## Rhizobium favelukesii rpsS (30S ribosomal protein S19) [W6RA41]

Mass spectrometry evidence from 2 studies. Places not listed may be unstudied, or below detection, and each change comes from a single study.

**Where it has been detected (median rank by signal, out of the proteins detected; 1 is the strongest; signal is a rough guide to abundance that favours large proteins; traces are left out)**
cultured cells [rank 110 of 3300 (1 study)]

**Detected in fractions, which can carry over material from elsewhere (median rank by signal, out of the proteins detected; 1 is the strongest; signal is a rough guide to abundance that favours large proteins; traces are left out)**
cultured cells, cytosol [rank 100 of 1800 (1 study)]
cultured cells, membranes [rank 250 of 2800 (1 study)]